== MRL1 (Pentatricopeptide repeat-containing protein MRL1, chloroplastic) in Arabidopsis thaliana ==

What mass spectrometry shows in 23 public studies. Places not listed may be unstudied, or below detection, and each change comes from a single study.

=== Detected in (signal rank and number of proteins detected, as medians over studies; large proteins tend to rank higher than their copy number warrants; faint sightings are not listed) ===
- seedling [rank 2100 of 4500 (8 studies, middle half 2000 to 2600)]
- rosette [rank 2100 of 3800 (3 studies, 920 to 2300)]
- shoot [rank 2100 of 3700 (3 studies, 1600 to 2500)]
- whole plant [rank 2500 of 4600 (5 studies, 2300 to 3400)]

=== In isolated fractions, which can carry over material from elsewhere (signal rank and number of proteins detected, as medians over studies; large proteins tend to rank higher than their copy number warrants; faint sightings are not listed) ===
- leaf, thylakoid BN-PAGE band 3 [rank 77 of 380 (1 study)]

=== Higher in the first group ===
- seedlings of Arabidopsis thaliana Col-0 | clpc1 mutant vs wild type | 1.8x (n=3)
- whole seedlings of Arabidopsis thaliana Col-0 grown 3 days in the dark | 24 h white light vs 0 h (etiolated) | 5.4x (n=3)
- whole seedlings of Arabidopsis thaliana Col-0 grown 3 days in the dark | 48 h white light vs 0 h (etiolated) | 10x (n=3)
- whole seedlings of Arabidopsis thaliana Col-0 grown 3 days in the dark | 72 h white light vs 0 h (etiolated) | 6.3x (n=3)
- whole seedlings of Arabidopsis thaliana Col-0 grown 3 days in the dark | 96 h white light vs 0 h (etiolated) | 5.8x (n=3)

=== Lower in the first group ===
- seedlings of Arabidopsis thaliana bes1-D mutant | 150 mM NaCl for 2 days vs untreated, in bes1-D | 4.6x (n=3)
- 15-day-old Arabidopsis thaliana Col-0 seedlings grown on MS agar with 1% sucrose | cycloheximide (24 h) vs no cycloheximide (24 h), wild type | 1.5x (n=5)
- whole Arabidopsis thaliana plants | var1-1 mutant vs wild type, under cold stress at 12 °C | 2.3x (n=3)
- Arabidopsis thaliana Col-0 plants | carbon starvation vs control with carbon | 2.9x (n=4)
- Arabidopsis thaliana Col-0 plants | nitrogen starvation vs control with nitrogen | 11x (n=4)
- Arabidopsis thaliana plants | carbon starvation vs control with carbon, in atg5 knockout | 9.8x (n=4)
- Arabidopsis thaliana plants | nitrogen starvation vs control with nitrogen, in atg5 knockout | 15x (n=4); this study has 3 more such comparisons

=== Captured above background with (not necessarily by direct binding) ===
- click-enriched newly synthesized proteins from Arabidopsis thaliana seedlings | AHA-labelled click enrichment vs no-AHA control | 2.5x (n=4)